Title: Uncharacterized protein (C6SY94), Glycine max

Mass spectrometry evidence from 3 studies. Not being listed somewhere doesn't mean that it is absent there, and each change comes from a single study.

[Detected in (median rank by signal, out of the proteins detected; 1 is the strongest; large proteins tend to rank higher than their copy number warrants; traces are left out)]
  leaf [no. 1900 of 7200 (1 study)]
  seed [no. 1700 of 3500 (1 study)]
  alternative protein food [no. 2500 of 4300 (1 study)]